## CELE_F43G9.4, PWWP domain-containing protein in Caenorhabditis elegans

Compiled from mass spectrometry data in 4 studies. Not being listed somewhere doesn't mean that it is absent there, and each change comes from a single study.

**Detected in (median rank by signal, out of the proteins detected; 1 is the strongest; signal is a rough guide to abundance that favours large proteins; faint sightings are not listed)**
  young adult | no. 2700 of 5400 (1 study)

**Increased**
  UV-B (60 mJ/cm2, 6 h) vs mock treatment — whole L1 larvae of Caenorhabditis elegans lin-52(n771) mutants — 1.8× (n=5)
  ufd-3 mutant vs wild type — whole Caenorhabditis elegans worms — 2.2× (n=3)

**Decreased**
  added Sip1 vs no added chaperone — insoluble fraction of lysate from non-synchronized hsp-17 deletion Caenorhabditis elegans heated at 37 °C — 2.8× (n=4)